# CHLRE_09g417200v5 (Uncharacterized protein), Chlamydomonas reinhardtii

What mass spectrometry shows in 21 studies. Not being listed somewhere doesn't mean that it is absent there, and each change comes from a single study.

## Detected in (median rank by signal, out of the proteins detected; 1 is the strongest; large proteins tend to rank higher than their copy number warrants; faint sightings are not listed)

cultured cells  #520 of 2600 (19 studies, middle half 450 to 760)

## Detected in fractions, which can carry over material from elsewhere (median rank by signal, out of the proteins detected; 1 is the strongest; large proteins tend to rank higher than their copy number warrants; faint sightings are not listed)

cultured cells, membranes  #210 of 1800 (1 study)
cultured cells, thylakoids  #350 of 2200 (1 study)

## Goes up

Chlamydomonas reinhardtii cells grown photoautotrophically in TP medium (strains CC-124, CC-125 and CC-4375 IFT46::YFP) | high light for 24 h vs normal light | 1.7× (n=12)